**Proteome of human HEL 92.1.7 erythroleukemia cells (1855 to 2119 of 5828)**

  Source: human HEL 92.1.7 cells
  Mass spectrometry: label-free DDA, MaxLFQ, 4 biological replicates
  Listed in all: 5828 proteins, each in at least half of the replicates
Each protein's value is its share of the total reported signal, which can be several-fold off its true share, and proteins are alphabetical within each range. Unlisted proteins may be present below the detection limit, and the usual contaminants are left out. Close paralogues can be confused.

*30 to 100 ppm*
  AAAS (Aladin)
  AARS2 (Alanine--tRNA ligase, mitochondrial)
  AATF (Protein AATF)
  ABCB1 (ATP-dependent translocase ABCB1)
  ABCB10 (ATP-binding cassette sub-family B member 10, mitochondrial)
  ABCD3 (ATP-binding cassette sub-family D member 3)
  ABHD10 (Palmitoyl-protein thioesterase ABHD10, mitochondrial)
  ADNP (Activity-dependent neuroprotector homeobox protein)
  AKAP8 (A-kinase anchor protein 8)
  ALDH16A1 (Aldehyde dehydrogenase family 16 member A1)
  ANKHD1 (Ankyrin repeat and KH domain-containing protein 1)
  ARFGAP2 (ADP-ribosylation factor GTPase-activating protein 2)
  ARHGAP4 (Rho GTPase-activating protein 4)
  ARHGAP45 (Rho GTPase-activating protein 45)
  ARHGEF6 (Rho guanine nucleotide exchange factor 6)
  ATAD1 (Outer mitochondrial transmembrane helix translocase)
  ATF1 (Cyclic AMP-dependent transcription factor ATF-1)
  ATP2A3 (Sarcoplasmic/endoplasmic reticulum calcium ATPase 3)
  ATP2B4 (Plasma membrane calcium-transporting ATPase 4)
  ATP5MK (ATP synthase F(0) complex subunit k, mitochondrial)
  BICD2 (Protein bicaudal D homolog 2)
  BPNT1 (3'(2'),5'-bisphosphate nucleotidase 1)
  CAPG (Macrophage-capping protein)
  CARM1 (Histone-arginine methyltransferase CARM1)
  CASP3 (Caspase-3)
  CAST (Calpastatin)
  CCDC12 (Coiled-coil domain-containing protein 12)
  CCNT1 (Cyclin-T1)
  CDKN2AIP (CDKN2A-interacting protein)
  CHD7 (Chromodomain-helicase-DNA-binding protein 7)
  CIRBP (Cold-inducible RNA-binding protein)
  CISD1 (CDGSH iron-sulfur domain-containing protein 1)
  CLIP1 (CAP-Gly domain-containing linker protein 1)
  CLTB (Clathrin light chain B)
  CMSS1 (Protein CMSS1)
  CNOT9 (CCR4-NOT transcription complex subunit 9)
  COA7 (Cytochrome c oxidase assembly factor 7)
  COASY (Bifunctional coenzyme A synthase)
  COPG2 (Coatomer subunit gamma-2)
  COPS7B (COP9 signalosome complex subunit 7b)
  CSTF1 (Cleavage stimulation factor subunit 1)
  CSTF3 (Cleavage stimulation factor subunit 3)
  CTCF (Transcriptional repressor CTCF)
  CWC15 (Spliceosome-associated protein CWC15 homolog)
  CWC22 (Pre-mRNA-splicing factor CWC22 homolog)
  CYP11A1 (Cholesterol side-chain cleavage enzyme, mitochondrial)
  DAP3 (Small ribosomal subunit protein mS29)
  DCAF7 (DDB1- and CUL4-associated factor 7)
  DCUN1D5 (DCN1-like protein 5)
  DCXR (L-xylulose reductase)
  DDX20 (Probable ATP-dependent RNA helicase DDX20)
  DDX52 (Probable ATP-dependent RNA helicase DDX52)
  DDX54 (ATP-dependent RNA helicase DDX54)
  DHCR7 (7-dehydrocholesterol reductase)
  DIABLO (Diablo IAP-binding mitochondrial protein)
  DIP2B (Disco-interacting protein 2 homolog B)
  DNAJA3 (DnaJ homolog subfamily A member 3, mitochondrial)
  DNPH1 (5-hydroxymethyl-dUMP N-hydrolase)
  DPF2 (Zinc finger protein ubi-d4)
  EEFSEC (Selenocysteine-specific elongation factor)
  EFHD2 (EF-hand domain-containing protein D2)
  EIF2B5 (Translation initiation factor eIF2B subunit epsilon)
  EXOC5 (Exocyst complex component 5)
  EXOSC6 (Exosome complex component MTR3)
  FAHD2A (Oxaloacetate tautomerase FAHD2A, mitochondrial)
  FAM114A2 (Protein FAM114A2)
  FANCD2 (Fanconi anemia group D2 protein)
  FIP1L1 (Pre-mRNA 3'-end-processing factor FIP1)
  FKBP10 (Peptidyl-prolyl cis-trans isomerase FKBP10)
  FLI1 (Friend leukemia integration 1 transcription factor)
  FTH1 (Ferritin heavy chain)
  GABARAPL2 (Gamma-aminobutyric acid receptor-associated protein-like 2)
  GABPA (GA-binding protein alpha chain)
  GALK1 (Galactokinase)
  GCLC (Glutamate--cysteine ligase catalytic subunit)
  GIT1 (ARF GTPase-activating protein GIT1)
  GLMN (Glomulin)
  GPD1L (Glycerol-3-phosphate dehydrogenase 1-like protein)
  GTF2B (Transcription initiation factor IIB)
  GTF3C1 (General transcription factor 3C polypeptide 1)
  H0YIV9 (Glutamyl-tRNA(Gln) amidotransferase subunit C, mitochondrial)
  HCCS (Holocytochrome c-type synthase)
  HINT2 (Adenosine 5'-monophosphoramidase HINT2)
  HMGN1 (Non-histone chromosomal protein HMG-14)
  HPCAL1 (Hippocalcin-like protein 1)
  HSPA4L (Heat shock 70 kDa protein 4L)
  IMPA1 (Inositol monophosphatase 1)
  IMPDH1 (Inosine-5'-monophosphate dehydrogenase 1)
  INTS13 (Integrator complex subunit 13)
  IPO11 (Importin-11)
  IRF2BP1 (Interferon regulatory factor 2-binding protein 1)
  ISG20L2 (Interferon-stimulated 20 kDa exonuclease-like 2)
  ISOC1 (Isochorismatase domain-containing protein 1)
  ITPR1 (Inositol 1,4,5-trisphosphate-gated calcium channel ITPR1)
  ITSN2 (Intersectin-2)
  KIF3B (Kinesin-like protein KIF3B)
  KPNA6 (Importin subunit alpha-7)
  LAMP2 (Lysosome-associated membrane glycoprotein 2)
  LANCL1 (Glutathione S-transferase LANCL1)
  LAS1L (Ribosomal biogenesis protein LAS1L)
  LCP2 (Lymphocyte cytosolic protein 2)
  LRPAP1 (Alpha-2-macroglobulin receptor-associated protein)
  LSM12 (Protein LSM12)
  LSM3 (U6 snRNA-associated Sm-like protein LSm3)
  MACROD1 (ADP-ribose glycohydrolase MACROD1)
  MAP2K1 (Dual specificity mitogen-activated protein kinase kinase 1)
  MAP2K2 (Dual specificity mitogen-activated protein kinase kinase 2)
  MCCC1 (Methylcrotonoyl-CoA carboxylase subunit alpha, mitochondrial)
  MCCC2 (Methylcrotonoyl-CoA carboxylase beta chain, mitochondrial)
  MESD (LRP chaperone MESD)
  MFAP1 (Microfibrillar-associated protein 1)
  MLEC (Malectin)
  MOGS (Mannosyl-oligosaccharide glucosidase)
  MPI (Mannose-6-phosphate isomerase)
  MRPL1 (Large ribosomal subunit protein uL1m)
  MRPL38 (Large ribosomal subunit protein mL38)
  MRPS27 (Small ribosomal subunit protein mS27)
  MRPS5 (Small ribosomal subunit protein uS5m)
  MRPS7 (Small ribosomal subunit protein uS7m)
  MYG1 (MYG1 exonuclease)
  NAA25 (N-alpha-acetyltransferase 25, NatB auxiliary subunit)
  NAE1 (NEDD8-activating enzyme E1 regulatory subunit)
  NBAS (NBAS subunit of NRZ tethering complex)
  NDUFA10 (NADH dehydrogenase [ubiquinone] 1 alpha subcomplex subunit 10, mitochondrial)
  NDUFA13 (NADH dehydrogenase [ubiquinone] 1 alpha subcomplex subunit 13)
  NDUFAF2 (NADH dehydrogenase [ubiquinone] 1 alpha subcomplex assembly factor 2)
  NDUFS6 (NADH dehydrogenase [ubiquinone] iron-sulfur protein 6, mitochondrial)
  NEK9 (Serine/threonine-protein kinase Nek9)
  NELFA (Negative elongation factor A)
  NELFB (Negative elongation factor B)
  NFKB1 (Nuclear factor NF-kappa-B p105 subunit)
  NIPBL (Nipped-B-like protein)
  NOL10 (Nucleolar protein 10)
  NOL11 (Nucleolar protein 11)
  NOP16 (Nucleolar protein 16)
  NOSIP (Nitric oxide synthase-interacting protein)
  NUP188 (Nucleoporin NUP188)
  OGFOD1 (Prolyl 3-hydroxylase OGFOD1)
  OSBP (Oxysterol-binding protein 1)
  OTUD6B (Deubiquitinase OTUD6B)
  PAIP1 (Polyadenylate-binding protein-interacting protein 1)
  PDLIM7 (PDZ and LIM domain protein 7)
  PDXDC1 (Pyridoxal-dependent decarboxylase domain-containing protein 1)
  PEX14 (Peroxisomal membrane protein PEX14)
  PHF3 (PHD finger protein 3)
  PIN4 (Peptidyl-prolyl cis-trans isomerase NIMA-interacting 4)
  PLCB3 (1-phosphatidylinositol 4,5-bisphosphate phosphodiesterase beta-3)
  POFUT1 (GDP-fucose protein O-fucosyltransferase 1)
  POLDIP2 (Polymerase delta-interacting protein 2)
  POLR1B (DNA-directed RNA polymerase I subunit RPA2)
  POLR2C (DNA-directed RNA polymerase II subunit RPB3)
  POLR2E (DNA-directed RNA polymerases I, II, and III subunit RPABC1)
  PPAN (Suppressor of SWI4 1 homolog)
  PPM1A (Protein phosphatase 1A)
  PPME1 (Protein phosphatase methylesterase 1)
  PPP1R2/PPP1R2B (Protein phosphatase inhibitor 2)
  PPP2R1B (Serine/threonine-protein phosphatase 2A 65 kDa regulatory subunit A beta isoform)
  PPP3R1 (Calcineurin subunit B type 1)
  PPP6R1 (Serine/threonine-protein phosphatase 6 regulatory subunit 1)
  PRIM1 (DNA primase small subunit)
  PRKAA1 (5'-AMP-activated protein kinase catalytic subunit alpha-1)
  PRKCB (Protein kinase C beta type)
  PSMD10 (26S proteasome non-ATPase regulatory subunit 10)
  PSMG1 (Proteasome assembly chaperone 1)
  PTBP3 (Polypyrimidine tract-binding protein 3)
  PTPN23 (Tyrosine-protein phosphatase non-receptor type 23)
  PTPN7 (Tyrosine-protein phosphatase non-receptor type 7)
  PUM1 (Pumilio homolog 1)
  PUS7 (Pseudouridylate synthase 7 homolog)
  PYCR1 (Pyrroline-5-carboxylate reductase 1, mitochondrial)
  RAB3GAP2 (Rab3 GTPase-activating protein non-catalytic subunit)
  RACGAP1 (Rac GTPase-activating protein 1)
  RBM19 (Probable RNA-binding protein 19)
  RBM6 (RNA-binding protein 6)
  RCN1 (Reticulocalbin-1)
  RECQL5 (ATP-dependent DNA helicase Q5)
  RGS10 (Regulator of G-protein signaling 10)
  RNF214 (RING finger protein 214)
  RNMT (mRNA cap guanine-N(7) methyltransferase)
  RPE (Ribulose-phosphate 3-epimerase)
  RPF2 (Ribosome production factor 2 homolog)
  RPL7L1 (Ribosomal protein uL30-like)
  RPS6KA3 (Ribosomal protein S6 kinase alpha-3)
  RRM2 (Ribonucleoside-diphosphate reductase subunit M2)
  RRP15 (RRP15-like protein)
  RSF1 (Remodeling and spacing factor 1)
  RTCA (RNA 3'-terminal phosphate cyclase)
  RTF1 (RNA polymerase-associated protein RTF1 homolog)
  SATB2 (DNA-binding protein SATB2)
  SBDS (Ribosome maturation protein SBDS)
  SCAF11 (Protein SCAF11)
  SCAMP2 (Secretory carrier-associated membrane protein 2)
  SCCPDH (Saccharopine dehydrogenase-like oxidoreductase)
  SCO1 (Protein SCO1 homolog, mitochondrial)
  SEC11A (Signal peptidase complex catalytic subunit SEC11A)
  SEC16A (Protein transport protein Sec16A)
  SEC23IP (SEC23-interacting protein)
  SETX (Probable helicase senataxin)
  SLC16A3 (Monocarboxylate transporter 4)
  SLC7A5 (Large neutral amino acids transporter small subunit 1)
  SMNDC1 (Survival of motor neuron-related-splicing factor 30)
  SNRPF (Small nuclear ribonucleoprotein F)
  SPAG9 (C-Jun-amino-terminal kinase-interacting protein 4)
  SPC24 (Kinetochore protein Spc24)
  SPG7 (Mitochondrial inner membrane m-AAA protease component paraplegin)
  SPN (Leukosialin)
  SPR (Sepiapterin reductase)
  SPTLC2 (Serine palmitoyltransferase 2)
  STAU1 (Double-stranded RNA-binding protein Staufen homolog 1)
  STK24 (Serine/threonine-protein kinase 24)
  STX7 (Syntaxin-7)
  SURF4 (Surfeit locus protein 4)
  TAOK3 (Serine/threonine-protein kinase TAO3)
  TAP2 (Antigen peptide transporter 2)
  TARS2 (Threonine--tRNA ligase, mitochondrial)
  TBC1D15 (TBC1 domain family member 15)
  TBCD (Tubulin-specific chaperone D)
  TERF2IP (Telomeric repeat-binding factor 2-interacting protein 1)
  TFIP11 (Tuftelin-interacting protein 11)
  TIMM8B (Mitochondrial import inner membrane translocase subunit Tim8 B)
  TKFC (Triokinase/FMN cyclase)
  TM9SF3 (Transmembrane 9 superfamily member 3)
  TMA7 (Translation machinery-associated protein 7)
  TMCO1 (Calcium load-activated calcium channel)
  TMED2 (Transmembrane emp24 domain-containing protein 2)
  TOE1 (Target of EGR1 protein 1)
  TPM1 (Tropomyosin alpha-1 chain)
  TPP1 (Tripeptidyl-peptidase 1)
  TRIM33 (E3 ubiquitin-protein ligase TRIM33)
  TRIP13 (Pachytene checkpoint protein 2 homolog)
  TRMT112 (Multifunctional methyltransferase subunit TRM112-like protein)
  TRMT6 (tRNA (adenine(58)-N(1))-methyltransferase non-catalytic subunit TRM6)
  TRRAP (Transformation/transcription domain-associated protein)
  TTC4 (Tetratricopeptide repeat protein 4)
  TXN2 (Thioredoxin, mitochondrial)
  UBA7 (Ubiquitin-like modifier-activating enzyme 7)
  UBE2V2 (Ubiquitin-conjugating enzyme E2 variant 2)
  UBE3A (Ubiquitin-protein ligase E3A)
  UBE4A (Ubiquitin conjugation factor E4 A)
  UBR1 (E3 ubiquitin-protein ligase UBR1)
  UCK2 (Uridine-cytidine kinase 2)
  UFM1 (Ubiquitin-fold modifier 1)
  USP48 (Ubiquitin carboxyl-terminal hydrolase 48)
  VAPB (Vesicle-associated membrane protein-associated protein B/C)
  VAT1 (Synaptic vesicle membrane protein VAT-1 homolog)
  VCPIP1 (Deubiquitinating protein VCPIP1)
  VIRMA (Protein virilizer homolog)
  VPS25 (Vacuolar protein-sorting-associated protein 25)
  VPS26B (Vacuolar protein sorting-associated protein 26B)
  VPS4A (Vacuolar protein sorting-associated protein 4A)
  VPS52 (Vacuolar protein sorting-associated protein 52 homolog)
  VTA1 (Vacuolar protein sorting-associated protein VTA1 homolog)
  WAS (Actin nucleation-promoting factor WAS)
  WDR33 (pre-mRNA 3' end processing protein WDR33)
  WDR46 (WD repeat-containing protein 46)
  WDR75 (WD repeat-containing protein 75)
  WRN (Bifunctional 3'-5' exonuclease/ATP-dependent helicase WRN)
  YARS2 (Tyrosine--tRNA ligase, mitochondrial)
  YTHDC1 (YTH domain-containing protein 1)
  ZC3H11A (Zinc finger CCCH domain-containing protein 11A)
  ZC3H18 (Zinc finger CCCH domain-containing protein 18)
  ZC3H4 (Zinc finger CCCH domain-containing protein 4)
  ZMYM2 (Zinc finger MYM-type protein 2)
  ZMYND8 (MYND-type zinc finger-containing chromatin reader ZMYND8)
  ZNF598 (E3 ubiquitin-protein ligase ZNF598)